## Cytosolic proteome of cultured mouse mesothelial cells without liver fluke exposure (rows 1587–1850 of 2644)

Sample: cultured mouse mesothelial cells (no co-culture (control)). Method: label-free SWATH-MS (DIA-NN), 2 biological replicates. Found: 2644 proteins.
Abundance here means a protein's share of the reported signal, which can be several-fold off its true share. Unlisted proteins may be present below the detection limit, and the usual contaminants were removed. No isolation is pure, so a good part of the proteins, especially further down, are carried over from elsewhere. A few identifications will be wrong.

GDP-mannose 4,6 dehydratase (Gmds): 34 ppm, detected in 1 of 2; Caspase-3 (Casp3): 34 ppm, annotated in: cytoplasm; BUB3-interacting and GLEBS motif-containing protein ZNF207 (Znf207): 34 ppm, annotated in: nucleus and chromosome; Transcription elongation factor SPT4-A (Supt4h1a/Supt4h1b): 34 ppm, annotated in: nucleus; Myosin light chain 1/3, skeletal muscle isoform (Myl1/Myl3): 34 ppm, detected in 1 of 2; Reticulocalbin-1 (Rcn1): 34 ppm, detected in 1 of 2, annotated in: endoplasmic reticulum; Nuclear mitotic apparatus protein 1 (Numa1): 34 ppm, detected in 1 of 2, annotated in: nucleus and nucleoplasm; WD repeat-containing protein 26 (Wdr26): 34 ppm, annotated in: cytoplasm and nucleus; Methylthioribulose-1-phosphate dehydratase (Apip): 34 ppm, annotated in: cytoplasm; Calcium/calmodulin-dependent protein kinase type II subunit gamma (Camk2g): 34 ppm, annotated in: sarcoplasmic reticulum membrane; FYVE and coiled-coil domain-containing protein 1 (Fyco1): 34 ppm, annotated in: cytoplasmic vesicle and autophagosome; Putative hydrolase DDAH2 (Ddah2): 34 ppm, detected in 1 of 2, annotated in: cytoplasm and mitochondrion; U2 snRNP-associated SURP motif-containing protein (U2surp): 34 ppm, detected in 1 of 2, annotated in: nucleus; GrpE protein homolog 1, mitochondrial (Grpel1): 34 ppm, annotated in: mitochondrion; La-related protein 7 (Larp7): 33 ppm, annotated in: nucleus and nucleoplasm; DNA-directed RNA polymerases I, II, and III subunit RPABC3 (Polr2h): 33 ppm, annotated in: nucleus and nucleolus; Serine/threonine-protein phosphatase 2A activator (Ptpa): 33 ppm, annotated in: cytoplasm and nucleus; Dynein light chain roadblock-type 1 (Dynlrb1): 33 ppm, annotated in: cytoplasm and cytoskeleton.
Golgi resident protein GCP60 (Acbd3): 33 ppm, detected in 1 of 2, annotated in: Golgi and mitochondrion; Endophilin-B1 (Sh3glb1): 33 ppm, annotated in: cytoplasm and Golgi; Abl interactor 1 (Abi1): 33 ppm, annotated in: cytoplasm and nucleus; NADH-ubiquinone oxidoreductase 75 kDa subunit, mitochondrial (Ndufs1): 33 ppm, detected in 1 of 2, annotated in: mitochondrion; Inosine triphosphate pyrophosphatase (Itpa): 33 ppm, annotated in: cytoplasm; Calpain-1 catalytic subunit (Capn1): 33 ppm, annotated in: cytoplasm and cell membrane; Hydroxyacylglutathione hydrolase, mitochondrial (Hagh): 33 ppm, annotated in: mitochondrion and cytoplasm; Acetyl-CoA acetyltransferase, mitochondrial (Acat1): 33 ppm, detected in 1 of 2, annotated in: mitochondrion; transcript=maker-scaffold10x_638_pilon-snap-gene-0.19-mRNA-1: 33 ppm, detected in 1 of 2; Peripheral plasma membrane protein CASK (Cask): 33 ppm, detected in 1 of 2, annotated in: nucleus and cytoplasm; NudC domain-containing protein 2 (Nudcd2): 33 ppm, detected in 1 of 2, annotated in: chromosome and centromere; Armadillo repeat-containing protein 8 (Armc8): 33 ppm, annotated in: nucleus and cytoplasm; MOB kinase activator 2 (Mob2): 33 ppm, annotated in: nucleus and cytoplasm; Pantetheinase (Vnn1): 33 ppm, annotated in: cell membrane; Small COPII coat GTPase SAR1A (Sar1a): 33 ppm, detected in 1 of 2, annotated in: endoplasmic reticulum and Golgi; Sorting nexin-1 (Snx1): 33 ppm, annotated in: endosome membrane and Golgi; Ataxin-2 (Atxn2): 33 ppm, annotated in: cytoplasm; E3 ubiquitin-protein ligase UBR4 (Ubr4): 33 ppm, annotated in: cytoplasm and cytoskeleton.
Acylamino-acid-releasing enzyme (Apeh): 33 ppm, annotated in: cytoplasm; Translation initiation factor eIF2B subunit alpha (Eif2b1): 33 ppm, annotated in: cytoplasm and cytosol; Peptidyl-prolyl cis-trans isomerase E (Ppie): 33 ppm, detected in 1 of 2, annotated in: nucleus; CTP synthase 2 (Ctps2): 33 ppm; Protein DDI1 homolog 2 (Ddi2): 32 ppm, annotated in: cytoplasm and cytosol; COP9 signalosome complex subunit 7a (Cops7a): 32 ppm, annotated in: cytoplasm and nucleus; RNA-binding protein 12 (Rbm12): 32 ppm, annotated in: nucleus; Ubiquitin-associated protein 2 (Ubap2): 32 ppm, annotated in: nucleus and chromosome; ARF GTPase-activating protein GIT1 (Git1): 32 ppm, annotated in: cytoplasm and presynapse; Multifunctional procollagen lysine hydroxylase and glycosyltransferase LH3 (Plod3): 32 ppm, detected in 1 of 2, annotated in: rough endoplasmic reticulum and endoplasmic reticulum; Cullin-4B (Cul4b): 32 ppm, annotated in: cytoplasm and nucleus; L-xylulose reductase (Dcxr): 32 ppm, annotated in: membrane and apical cell membrane; Thioredoxin domain-containing protein 9 (Txndc9): 32 ppm, annotated in: cytoplasm and nucleus; Ubiquitin-conjugating enzyme E2 R2 (Ube2r2): 32 ppm; Malignant T-cell-amplified sequence 1 (Mcts1): 32 ppm, annotated in: cytoplasm; Heterogeneous nuclear ribonucleoprotein H3 (Hnrnph3): 32 ppm; Serine/arginine repetitive matrix protein 1 (Srrm1): 32 ppm, annotated in: nucleus; Gamma-tubulin complex component 2 (Tubgcp2): 32 ppm, annotated in: cytoplasm and cytoskeleton.
5'-AMP-activated protein kinase subunit gamma-1 (Prkag1): 32 ppm; Enhancer of rudimentary homolog (Erh): 32 ppm, annotated in: nucleus; Ribonuclease H2 subunit B (Rnaseh2b): 32 ppm, annotated in: nucleus; U4/U6.U5 small nuclear ribonucleoprotein 27 kDa protein (Snrnp27): 32 ppm, annotated in: nucleus; Non-SMC condensin I complex, subunit G (Ncapg): 31 ppm; tRNA (guanine(6)-N(2))-methyltransferase THUMP3 (Thumpd3): 31 ppm, detected in 1 of 2, annotated in: cytoplasm; RNA-binding protein Musashi homolog 2 (Msi2): 31 ppm, annotated in: cytoplasm; Eukaryotic translation initiation factor 1 (Eif1/Eif1b): 31 ppm, annotated in: cytoplasm; Ubiquitin-conjugating enzyme E2 H (Ube2h): 31 ppm, detected in 1 of 2; Protein argonaute-2 (Ago2): 31 ppm, annotated in: cytoplasm and p-body; Geranylgeranyl transferase type-2 subunit beta (Rabggtb): 31 ppm; WASH complex subunit 3 (Washc3): 31 ppm, annotated in: early endosome; Mitogen-activated protein kinase kinase kinase kinase 4 (Map4k4): 31 ppm, annotated in: cytoplasm; Deoxyribose-phosphate aldolase (Dera): 31 ppm, annotated in: cytoplasm and cytoplasmic granule; Retinoid-inducible serine carboxypeptidase (Scpep1): 31 ppm, detected in 1 of 2, annotated in: secreted; DNA-directed RNA polymerase, mitochondrial (Polrmt): 31 ppm, detected in 1 of 2, annotated in: mitochondrion; F-box-like/WD repeat-containing protein TBL1X (Tbl1x): 31 ppm, annotated in: nucleus; 1-phosphatidylinositol 4,5-bisphosphate phosphodiesterase gamma-1 (Plcg1): 31 ppm, annotated in: cell projection and lamellipodium.
RNA polymerase II subunit A C-terminal domain phosphatase SSU72 (Ssu72): 30 ppm, annotated in: nucleus and cytoplasm; FAS-associated factor 1 (Faf1): 30 ppm, annotated in: nucleus; Acetyl-coenzyme A synthetase, cytoplasmic (Acss2): 30 ppm, annotated in: cytoplasm and cytosol; Charged multivesicular body protein 1a (Chmp1a): 30 ppm, detected in 1 of 2, annotated in: cytoplasm and endosome membrane; RNA-binding protein 14 (Rbm14): 30 ppm, annotated in: nucleus and nucleolus; Polypyrimidine tract-binding protein 3 (Ptbp3): 30 ppm; 3-ketoacyl-CoA thiolase B, peroxisomal (Acaa1b/Acaa1a): 30 ppm, detected in 1 of 2, annotated in: peroxisome; 14-3-3 protein zeta/delta (Ywhaz): 30 ppm, annotated in: cytoplasm and melanosome; COMM domain-containing protein 2 (Commd2): 30 ppm, detected in 1 of 2, annotated in: cytoplasm; H/ACA ribonucleoprotein complex subunit DKC1 (Dkc1): 30 ppm, detected in 1 of 2, annotated in: nucleus and nucleolus; Procollagen-lysine,2-oxoglutarate 5-dioxygenase 1 (Plod1): 30 ppm, detected in 1 of 2, annotated in: rough endoplasmic reticulum membrane; Queuine tRNA-ribosyltransferase catalytic subunit 1 (Qtrt1): 30 ppm, annotated in: cytoplasm and mitochondrion; V-type proton ATPase subunit F (Atp6v1f): 30 ppm, detected in 1 of 2, annotated in: cytoplasmic vesicle and secretory vesicle; Protein phosphatase 1F (Ppm1f): 30 ppm; Protein N-terminal asparagine amidohydrolase (Ntan1): 30 ppm, annotated in: cytoplasm; Desumoylating isopeptidase 1 (Desi1): 30 ppm, detected in 1 of 2, annotated in: cytoplasm and nucleus; Ubiquitin-like protein 7 (Ubl7): 30 ppm; Protein pelota homolog (Pelo): 30 ppm, annotated in: cytoplasm.
Hepatoma-derived growth factor-related protein 2 (Hdgfl2): 30 ppm, annotated in: cytoplasm and nucleus; Rho guanine nucleotide exchange factor 12 (Arhgef12): 30 ppm, detected in 1 of 2, annotated in: cytoplasm and membrane; Double-stranded RNA-binding protein Staufen homolog 1 (Stau1): 30 ppm, annotated in: cytoplasm and rough endoplasmic reticulum; Calcium/calmodulin-dependent protein kinase type 1 (Camk1): 29 ppm, annotated in: cytoplasm and nucleus; WD repeat-containing protein 74 (Wdr74): 29 ppm, annotated in: nucleus and nucleolus; Peflin (Pef1): 29 ppm, annotated in: cytoplasm and endoplasmic reticulum; Dynamin-2 (Dnm2): 29 ppm, annotated in: cytoplasm and cytoskeleton; DNA ligase 1 (Lig1): 29 ppm, annotated in: nucleus; SH3 and PX domain-containing protein 2B (Sh3pxd2b): 29 ppm, annotated in: cytoplasm and cell projection; Small COPII coat GTPase SAR1B (Sar1b): 29 ppm, annotated in: endoplasmic reticulum and Golgi; Ubiquitin-conjugating enzyme E2 A (Ube2a): 29 ppm, detected in 1 of 2, annotated in: late endosome and lysosome; Sorting nexin-5 (Snx5): 29 ppm, annotated in: endosome and early endosome; CXXC motif containing zinc binding protein (Czib): 29 ppm, detected in 1 of 2; E3 ubiquitin-protein ligase UBR2 (Ubr2): 29 ppm, annotated in: nucleus and chromosome; Chloride intracellular channel protein 6 (Clic6/Clic5): 29 ppm, detected in 1 of 2, annotated in: cytoplasm and cell membrane; Unconventional myosin-VI (Myo6): 29 ppm, annotated in: Golgi and nucleus; RWD domain-containing protein 1 (Rwdd1): 29 ppm, detected in 1 of 2; Cytochrome c oxidase subunit 5A, mitochondrial (Cox5a): 29 ppm, detected in 1 of 2, annotated in: mitochondrion.
Paraspeckle component 1 (Pspc1): 29 ppm, annotated in: nucleus and nucleolus; E3 ubiquitin-protein ligase CBL (Cbl): 29 ppm, annotated in: cytoplasm and cell membrane; Kinesin-like protein KIF2A (Kif2a): 29 ppm, annotated in: cytoplasm and cytoskeleton; Mannosyl-oligosaccharide 1,2-alpha-mannosidase IA (Man1a1): 29 ppm, detected in 1 of 2, annotated in: Golgi; Small nuclear ribonucleoprotein F (Snrpf): 29 ppm, annotated in: cytoplasm and cytosol; Probable cytosolic iron-sulfur protein assembly protein CIAO1 (Ciao1): 28 ppm, annotated in: cytoplasm; Ethylmalonyl-CoA decarboxylase (Echdc1): 28 ppm, detected in 1 of 2, annotated in: cytoplasm and cytosol; Protein unc-119 homolog B (Unc119b): 28 ppm, annotated in: cell projection and cilium; U6 snRNA-associated Sm-like protein LSm1 (Lsm1): 28 ppm, detected in 1 of 2, annotated in: cytoplasm and p-body; Guanine nucleotide-binding protein subunit alpha-11 (Gna11): 28 ppm, detected in 1 of 2, annotated in: cell membrane and cytoplasm; HBS1-like protein (Hbs1l): 28 ppm, annotated in: cytoplasm; Transcription and mRNA export factor ENY2 (Eny2): 28 ppm, detected in 1 of 2, annotated in: nucleus and nucleoplasm; Microfibrillar-associated protein 1A (Mfap1a/Mfap1b): 28 ppm, annotated in: nucleus; Multiple PDZ domain protein (Mpdz): 28 ppm, annotated in: cell membrane and apical cell membrane; AP-3 complex subunit delta-1 (Ap3d1): 28 ppm, annotated in: cytoplasm and Golgi; transcript=maker-scaffold10x_1043_pilon-snap-gene-0.19-mRNA-1: 28 ppm, detected in 1 of 2; tRNA (adenine(58)-N(1))-methyltransferase non-catalytic subunit TRM6 (Trmt6): 28 ppm, annotated in: nucleus; U4/U6.U5 tri-snRNP-associated protein 1 (Sart1): 28 ppm, annotated in: nucleus.
Endoplasmic reticulum junction formation protein lunapark (Lnpk): 28 ppm, detected in 1 of 2, annotated in: endoplasmic reticulum; N-alpha-acetyltransferase 20 (Naa20): 28 ppm, annotated in: cytoplasm and nucleus; Isocitrate dehydrogenase [NAD] subunit, mitochondrial (Idh3b): 27 ppm, detected in 1 of 2; Putative protein-lysine deacylase ABHD14B (Abhd14b): 27 ppm, annotated in: cytoplasm and nucleus; Gamma-adducin (Add3): 27 ppm, detected in 1 of 2, annotated in: cytoplasm and cytoskeleton; (E3-independent) E2 ubiquitin-conjugating enzyme UBE2O (Ube2o): 27 ppm, annotated in: cytoplasm and nucleus; Centrosomal protein of 170 kDa (Cep170): 27 ppm, annotated in: cytoplasm and cytoskeleton; Glycerol-3-phosphate acyltransferase 3 (Gpat3): 27 ppm, detected in 1 of 2, annotated in: endoplasmic reticulum; Cleavage and polyadenylation specificity factor subunit 6 (Cpsf6): 27 ppm, annotated in: nucleus and nucleoplasm; Tripeptidyl-peptidase 1 (Tpp1): 27 ppm, detected in 1 of 2, annotated in: lysosome and melanosome; Methionine--tRNA ligase, mitochondrial (Mars2): 27 ppm, detected in 1 of 2, annotated in: mitochondrion; Four and a half LIM domains protein 2 (Fhl2): 27 ppm, annotated in: cytoplasm and nucleus; BolA-like protein 1 (Bola1): 27 ppm, detected in 1 of 2, annotated in: mitochondrion; Cytokine-like nuclear factor N-PAC (Glyr1): 27 ppm, detected in 1 of 2, annotated in: nucleus and chromosome; Adenosine deaminase (Ada): 27 ppm, annotated in: cell membrane and cell junction; Phosphoribosyl pyrophosphate synthase-associated protein 2 (Prpsap2): 27 ppm; Coiled-coil and C2 domain-containing protein 1B (Cc2d1b): 26 ppm, annotated in: nucleus; Proteasome assembly chaperone 3 (Psmg3): 26 ppm, detected in 1 of 2.
Serine/threonine-protein phosphatase 4 regulatory subunit 1 (Ppp4r1): 26 ppm; Neurochondrin (Ncdn): 26 ppm, annotated in: cytoplasm and cytosol; Protein CMSS1 (Cmss1): 26 ppm; Myotubularin-related protein 9 (Mtmr9): 26 ppm, annotated in: cytoplasm and cell projection; WD repeat-containing protein 11 (Wdr11): 26 ppm, detected in 1 of 2, annotated in: cytoplasm and cytoskeleton; Large ribosomal subunit protein eL37 (Rpl37): 26 ppm, annotated in: cytoplasm; FUN14 domain-containing protein 2 (Fundc2): 26 ppm, detected in 1 of 2, annotated in: mitochondrion and nucleus; Dual E2 ubiquitin-conjugating enzyme/E3 ubiquitin-protein ligase BIRC6 (Birc6): 26 ppm, annotated in: Golgi and endosome; Nuclear pore complex protein Nup54 (Nup54): 26 ppm, detected in 1 of 2, annotated in: nucleus and nuclear pore complex; Survival of motor neuron-related-splicing factor 30 (Smndc1): 26 ppm, annotated in: nucleus and cajal body; Selenide, water dikinase 1 (Sephs1): 26 ppm, annotated in: cell membrane and nucleus; CCR4-NOT transcription complex subunit 3 (Cnot3): 26 ppm, annotated in: nucleus and cytoplasm; RNA binding motif protein, X-linked-like-1 (Rbmxl1): 26 ppm, annotated in: nucleus; Poly(A) polymerase alpha (Papola): 26 ppm, annotated in: nucleus; Glycogen phosphorylase, liver form (Pygl): 26 ppm, detected in 1 of 2, annotated in: cytoplasm and cytosol; Acetoacetyl-CoA synthetase (Aacs): 26 ppm, annotated in: cytoplasm and cytosol; Disks large-associated protein 5 (Dlgap5): 26 ppm, annotated in: nucleus and cytoplasm; CUE domain-containing protein 2 (Cuedc2): 26 ppm, detected in 1 of 2, annotated in: cytoplasm and nucleus.
Anaphase-promoting complex subunit CDC26 (Cdc26): 26 ppm, annotated in: nucleus; Mammalian ependymin-related protein 1 (Epdr1): 26 ppm, annotated in: lysosome and secreted; Gasdermin-A (Gsdma): 26 ppm, detected in 1 of 2, annotated in: cytoplasm and perinuclear region; Cleavage and polyadenylation specificity factor subunit 5 (Nudt21): 26 ppm, detected in 1 of 2, annotated in: nucleus and cytoplasm; Bromodomain-containing protein 3 (Brd3/Brd4): 26 ppm, detected in 1 of 2, annotated in: nucleus and chromosome; Proteasome maturation protein (Pomp): 26 ppm, annotated in: cytoplasm and cytosol; Striatin (Strn): 25 ppm, detected in 1 of 2, annotated in: cytoplasm and membrane; Peroxisomal N(1)-acetyl-spermine/spermidine oxidase (Paox): 25 ppm, detected in 1 of 2, annotated in: peroxisome and cytoplasm; Nucleolar complex protein 2 homolog (Noc2l): 25 ppm, annotated in: nucleus and nucleoplasm; Charged multivesicular body protein 1B2 (Chmp1b2): 25 ppm, detected in 1 of 2, annotated in: cytoplasm and cytosol; Serine protease HTRA2, mitochondrial (Htra2): 25 ppm, detected in 1 of 2, annotated in: mitochondrion; Dual specificity mitogen-activated protein kinase kinase 2 (Map2k2): 25 ppm, annotated in: cytoplasm and membrane; Serine/threonine-protein kinase B-raf (Braf): 25 ppm, detected in 1 of 2, annotated in: nucleus and cytoplasm; Ubiquitin carboxyl-terminal hydrolase 24 (Usp24): 25 ppm; Symplekin (Sympk): 25 ppm, detected in 1 of 2, annotated in: cytoplasm and cytoskeleton; Protein archease (Zbtb8os): 25 ppm, detected in 1 of 2; Phosducin-like protein 3 (Pdcl3): 25 ppm, annotated in: cytoplasm and perinuclear region; Ubiquitin-like-conjugating enzyme ATG3 (Atg3): 25 ppm, annotated in: cytoplasm.
Four and a half LIM domains protein 3 (Fhl3): 25 ppm, annotated in: nucleus and cytoplasm; Glomulin (Glmn): 25 ppm; DNA excision repair protein ERCC-6-like (Ercc6l): 25 ppm, annotated in: chromosome and centromere; Splicing factor 3B subunit 4 (Sf3b4): 25 ppm, annotated in: nucleus; Guanine nucleotide-binding protein G(i) subunit alpha-2 (Gnai2): 25 ppm, detected in 1 of 2, annotated in: cytoplasm and cytoskeleton; RAB11-binding protein RELCH (Relch): 25 ppm, annotated in: recycling endosome and Golgi; Diablo IAP-binding mitochondrial protein (Diablo): 24 ppm, detected in 1 of 2, annotated in: mitochondrion and cytoplasm; DNA polymerase delta subunit 3 (Pold3): 24 ppm, annotated in: cytoplasm and nucleus; KIF-binding protein (Kifbp): 24 ppm, annotated in: cytoplasm and cytoskeleton; Probable ATP-dependent RNA helicase DDX47 (Ddx47): 24 ppm, detected in 1 of 2, annotated in: nucleus and nucleolus; Beta-galactosidase (Glb1): 24 ppm, detected in 1 of 2, annotated in: lysosome; La-related protein 4B (Larp4b): 24 ppm, annotated in: cytoplasm and cytosol; 2-aminoethanethiol dioxygenase (Ado): 24 ppm; GTP cyclohydrolase 1 (Gch1): 24 ppm, annotated in: cytoplasm and nucleus; Serine/threonine-protein kinase PAK 3 (Pak3/Pak2): 24 ppm, detected in 1 of 2, annotated in: cytoplasm; GMP reductase 2 (Gmpr2): 24 ppm; Ubiquitin domain-containing protein UBFD1 (Ubfd1): 24 ppm; Glycogen synthase kinase-3 beta (Gsk3b): 24 ppm, detected in 1 of 2, annotated in: cytoplasm and nucleus.
60S ribosomal export protein NMD3 (Nmd3): 24 ppm, annotated in: cytoplasm and nucleus; Signal recognition particle receptor subunit alpha (Srpra): 24 ppm, detected in 1 of 2, annotated in: endoplasmic reticulum; Prohibitin-2 (Phb2): 24 ppm, detected in 1 of 2, annotated in: mitochondrion and cytoplasm; Midasin (Mdn1): 24 ppm, detected in 1 of 2; Golgi-specific brefeldin A-resistance guanine nucleotide exchange factor 1 (Gbf1): 24 ppm, annotated in: Golgi and endoplasmic reticulum; Cyclin-dependent kinase 9 (Cdk9): 24 ppm, detected in 1 of 2, annotated in: nucleus and cytoplasm; CAP-Gly domain-containing linker protein 1 (Clip1): 24 ppm, detected in 1 of 2, annotated in: cytoplasm and cytoskeleton; Protein Hikeshi (Hikeshi): 24 ppm, detected in 1 of 2, annotated in: cytoplasm and cytosol; DNA mismatch repair protein Msh2 (Msh2): 24 ppm, annotated in: nucleus and chromosome; Probable RNA-binding protein EIF1AD (Eif1ad): 23 ppm, annotated in: nucleus; Phosphomannomutase 1 (Pmm1): 23 ppm, annotated in: cytoplasm; Nucleolysin TIAR (Tial1): 23 ppm, detected in 1 of 2, annotated in: nucleus and cytoplasm; Translation initiation factor eIF2B subunit beta (Eif2b2): 23 ppm, annotated in: cytoplasm and cytosol; DNA-directed RNA polymerase I subunit RPA1 (Polr1a): 23 ppm, annotated in: nucleus and nucleolus; tRNA N6-adenosine threonylcarbamoyltransferase (Osgep): 23 ppm, annotated in: cytoplasm and nucleus; Integrin beta-1 (Itgb1): 23 ppm, annotated in: cell membrane and cell projection; RRP12-like protein (Rrp12): 23 ppm, detected in 1 of 2, annotated in: nucleus and nucleolus; transcript=maker-scaffold10x_487_pilon-snap-gene-0.224-mRNA-1: 23 ppm.
NEDD8 ultimate buster 1 (Nub1): 23 ppm, detected in 1 of 2, annotated in: nucleus; Serine/threonine-protein phosphatase 4 regulatory subunit 3A (Ppp4r3a): 23 ppm, annotated in: cytoplasm and cytoskeleton; Glutathione S-transferase LANCL1 (Lancl1): 23 ppm, detected in 1 of 2, annotated in: cytoplasm and cell membrane; Glycerol-3-phosphate dehydrogenase 1-like protein (Gpd1l): 23 ppm, annotated in: cytoplasm; Ribosome biogenesis protein NSA2 homolog (Nsa2): 23 ppm, detected in 1 of 2, annotated in: nucleus and nucleolus; DNA polymerase alpha subunit B (Pola2): 23 ppm, detected in 1 of 2, annotated in: nucleus; Lysosome-associated membrane glycoprotein 1 (Lamp1): 23 ppm, annotated in: lysosome and endosome membrane; 182 kDa tankyrase-1-binding protein (Tnks1bp1): 23 ppm, annotated in: nucleus and cytoplasm; Proline-rich AKT1 substrate 1 (Akt1s1): 23 ppm, annotated in: cytoplasm and cytosol; Protein LTV1 homolog (Ltv1): 23 ppm, detected in 1 of 2; Gem-associated protein 5 (Gemin5): 23 ppm, annotated in: nucleus and nucleoplasm; Endophilin-B2 (Sh3glb2): 23 ppm, annotated in: cytoplasm; Glutamate dehydrogenase 1, mitochondrial (Glud1): 23 ppm, detected in 1 of 2, annotated in: mitochondrion and endoplasmic reticulum; Pyridoxine-5'-phosphate oxidase (Pnpo): 23 ppm, detected in 1 of 2; Transcription initiation factor IIA subunit 1 (Gtf2a1): 23 ppm, detected in 1 of 2, annotated in: nucleus; YTH domain-containing family protein 2 (Ythdf2): 23 ppm, annotated in: cytoplasm and cytosol; Pre-mRNA-processing factor 40 homolog A (Prpf40a): 23 ppm, annotated in: nucleus; DEP domain-containing mTOR-interacting protein (Deptor): 22 ppm, annotated in: lysosome.
Toll-interacting protein (Tollip): 22 ppm, annotated in: cytoplasm and endosome; Sphingomyelin phosphodiesterase (Smpd1): 22 ppm, detected in 1 of 2, annotated in: lysosome and lipid droplet; Protein strawberry notch homolog 1 (Sbno1): 22 ppm, annotated in: nucleus; Active breakpoint cluster region-related protein (Abr): 22 ppm, annotated in: cell projection and dendritic spine; Apoptosis inhibitor 5 (Api5): 22 ppm, detected in 1 of 2, annotated in: nucleus and cytoplasm; Pituitary tumor-transforming gene 1 protein-interacting protein (Pttg1ip): 22 ppm, detected in 1 of 2, annotated in: cell membrane and cytoplasm; Proto-oncogene tyrosine-protein kinase Src (Src): 22 ppm, detected in 1 of 2, annotated in: cell membrane and mitochondrion; Microtubule-associated protein 1 light chain 3 beta (Map1lc3b): 22 ppm, annotated in: cytoplasmic vesicle and autophagosome membrane; Histone H1.5 (H1-5): 22 ppm, detected in 1 of 2, annotated in: nucleus and chromosome; Pre-mRNA-splicing factor 38B (Prpf38b): 22 ppm, detected in 1 of 2, annotated in: nucleus; Protein HEXIM1 (Hexim1): 22 ppm, annotated in: nucleus and cytoplasm; Actin-histidine N-methyltransferase (Setd3): 22 ppm, annotated in: cytoplasm and nucleus; ADP-ribosylation factor GTPase-activating protein 1 (Arfgap1): 22 ppm, annotated in: cytoplasm and Golgi; Putative helicase MOV-10 (Mov10): 22 ppm, detected in 1 of 2, annotated in: cytoplasm and p-body; Atlastin-3 (Atl3): 22 ppm, detected in 1 of 2, annotated in: endoplasmic reticulum; Vesicle-associated membrane protein-associated protein B (Vapb): 22 ppm, detected in 1 of 2, annotated in: endoplasmic reticulum; Lysophospholipase-like protein 1 (Lyplal1): 22 ppm, detected in 1 of 2, annotated in: cytoplasm and cytosol; Protein phosphatase EYA3 (Eya3): 22 ppm, detected in 1 of 2, annotated in: cytoplasm and nucleus.
2',5'-phosphodiesterase 12 (Pde12): 22 ppm, annotated in: mitochondrion; DNA-directed RNA polymerase III subunit RPC2 (Polr3b): 22 ppm, annotated in: nucleus and cytoplasm; Protein deacetylase HDAC6 (Hdac6): 22 ppm, annotated in: cytoplasm and cytoskeleton; Zinc finger C3HC-type protein 1 (Zc3hc1): 22 ppm, detected in 1 of 2, annotated in: nucleus; Protein mono-ADP-ribosyltransferase PARP12 (Parp12): 22 ppm, detected in 1 of 2, annotated in: nucleus and Golgi; Protein Niban 2 (Niban2): 22 ppm, annotated in: cytoplasm and cytosol; DAZ-associated protein 1 (Dazap1): 22 ppm, detected in 1 of 2, annotated in: cytoplasm and nucleus; Enolase-phosphatase E1 (Enoph1): 21 ppm, annotated in: cytoplasm and nucleus; Beta-hexosaminidase subunit alpha (Hexa): 21 ppm, detected in 1 of 2, annotated in: lysosome; Protein farnesyltransferase/geranylgeranyltransferase type-1 subunit alpha (Fnta): 21 ppm, detected in 1 of 2; Nuclear pore complex protein Nup50 (Nup50): 21 ppm, detected in 1 of 2, annotated in: nucleus and nuclear pore complex; Small acidic protein (Smap): 21 ppm.